# Homo sapiens VIPR1, Vasoactive intestinal polypeptide receptor 1

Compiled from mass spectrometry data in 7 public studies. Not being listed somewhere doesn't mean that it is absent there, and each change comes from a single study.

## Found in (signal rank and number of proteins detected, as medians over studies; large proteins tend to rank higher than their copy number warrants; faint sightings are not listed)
- skeletal muscle [#2000 of 5100 (1 study)]
- MDA-MB-231 cells [#6300 of 9400 (1 study)]

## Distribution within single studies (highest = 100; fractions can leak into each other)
- SK-BR-3 cells 100, HCC1937 cells 39, MCF7 cells 39, LCC2 cells 38, down to BT-549 cells 33

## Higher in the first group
- FBL knockdown vs scrambled control, 48 h [cultured human cells]: 1.4× (n=3)
- day 4 of differentiation vs day 0 iPSCs [human Ff-I01 iPSCs differentiated into hepatocyte-like cells in 2D culture]: 3.3× (n=2)
- day 7 of differentiation vs day 0 iPSCs [human Ff-I01 iPSCs differentiated into hepatocyte-like cells in 2D culture]: 3.7× (n=3)
- day 9 of differentiation vs day 0 iPSCs [human Ff-I01 iPSCs differentiated into hepatocyte-like cells in 2D culture]: 2.5× (n=3)
- palbociclib (7 days) vs DMSO, in serum-containing medium [human MDA-MB-231 breast cancer cells]: 1.9× (n=2)
- palbociclib (7 days) vs DMSO, serum-free medium for the last 24 h [human MDA-MB-231 breast cancer cells]: 1.7× (n=3)

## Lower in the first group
- STM METTL3 inhibitor vs DMSO [secreted proteins in conditioned medium of cultured human cells]: 1.6× (n=4)